== PE O-36:7 ==

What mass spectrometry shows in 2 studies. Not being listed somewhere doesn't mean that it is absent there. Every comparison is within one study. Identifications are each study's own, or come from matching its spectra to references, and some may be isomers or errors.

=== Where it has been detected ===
- epididymal adipose tissue (Mus musculus): 1 study
- cerebral cortex (Mus musculus): 1 study
- liver (Mus musculus): 1 study
- skeletal muscle (Mus musculus): 1 study

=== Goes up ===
- aged (112 weeks) vs young (8 weeks), in cerebral cortex of male C57BL/6J mice: 1.7x (n=5)

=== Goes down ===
- aged (112 weeks) vs young (8 weeks), in liver of male C57BL/6J mice: 1.7x (n=5)
- aged (112 weeks) vs young (8 weeks), in femoral muscle of male C57BL/6J mice: 2.3x (n=5)